== Prpsap1, Phosphoribosyl pyrophosphate synthase-associated protein 1, Rattus norvegicus ==

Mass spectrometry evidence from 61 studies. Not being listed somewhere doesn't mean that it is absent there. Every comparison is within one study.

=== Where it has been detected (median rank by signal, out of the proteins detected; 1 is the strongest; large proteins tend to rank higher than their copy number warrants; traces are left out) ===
blood	#66 of 1400 (1 study)
bone marrow mesenchymal stromal cells	#240 of 7300 (1 study)
PC12 cells	#920 of 3600 (3 studies, 620 to 1700)
NR8383 cells	#1300 of 6000 (1 study)
INS-1E cells	#1300 of 6300 (2 studies, 1200 to 1500)
INS-1 cells	#1300 of 5000 (1 study)
RCS cells	#1100 of 3400 (1 study)
cultured neuronal cells	#1600 of 6300 (1 study)
spleen	#1200 of 2600 (1 study)
ovary	#1300 of 2400 (1 study)
INS-1 832/13 cells	#1500 of 3200 (1 study)
astrocytes	#1600 of 3700 (1 study)
heart primordium	#2400 of 7200 (1 study)
neurointermediate lobe of pituitary	#2400 of 7400 (2 studies, 1900 to 3000)
cortical neurons	#2000 of 4700 (1 study)
frontal cortex	#2300 of 5800 (2 studies, 2200 to 2300)
trigeminal ganglion	#2100 of 4800 (1 study)
thymus	#1900 of 3800 (1 study)
liver	#1800 of 3500 (9 studies, middle half 1600 to 1900)
lateral septum	#2000 of 3800 (1 study)
prostate	#2000 of 3900 (1 study)
medial amygdala	#2200 of 4500 (1 study)
brain	#1900 of 3300 (3 studies, 1700 to 3900)
testis	#1800 of 2900 (3 studies, 1800 to 2900)
left atrium	#2600 of 5600 (1 study)
cardiac fibroblasts	#1800 of 2800 (1 study)
right atrium	#2700 of 5700 (1 study)
medial prefrontal cortex	#2500 of 4500 (1 study)
cerebral cortex	#2300 of 3900 (1 study)
primitive heart tube	#3200 of 7100 (1 study)
left ventricle	#2800 of 5400 (1 study)
right ventricle	#2800 of 5300 (1 study)
heart	#2700 of 4600 (5 studies, 1800 to 4200)
hippocampus	#2900 of 5200 (6 studies, 2000 to 3800)
Sertoli cells	#2700 of 4400 (1 study)
cardiomyocytes	#2700 of 4200 (2 studies, 2000 to 3400)
spinal cord	#3300 of 6200 (3 studies, 1900 to 3400)
R28 cells	#2800 of 4200 (1 study)
kidney	#3500 of 6200 (4 studies, 1800 to 5000)
lung	#3500 of 5100 (3 studies, 1800 to 3500)
glomerulus	#3800 of 6200 (1 study)
kidney tubules	#4100 of 5900 (1 study)

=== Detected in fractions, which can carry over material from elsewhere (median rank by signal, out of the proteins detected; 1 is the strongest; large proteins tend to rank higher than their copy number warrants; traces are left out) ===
INS-1E cells, cytoplasm	#670 of 6800 (1 study)
brain, synaptic vesicles	#930 of 3200 (1 study)

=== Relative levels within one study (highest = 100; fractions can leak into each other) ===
fractions of INS-1E cells: cytoplasm 100, whole 31, nucleus 6, membranes 4

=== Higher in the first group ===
morphine (10 mg/kg daily, 10 days) vs saline control — liver microsomal fraction of adult male Wistar rats — 1.8-fold (n=3)
ATG5 knockout vs wild type — rat PC12 cells (total cell lysate) — 2.1-fold (n=3)

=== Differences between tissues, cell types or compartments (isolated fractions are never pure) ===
cytoplasm vs total lysate — Rattus norvegicus INS-1E cells — 2.5-fold higher (n=3)
membrane fraction vs total lysate — Rattus norvegicus INS-1E cells — 9.1-fold lower (n=3)
nucleus vs total lysate — Rattus norvegicus INS-1E cells — 4.9-fold lower (n=3)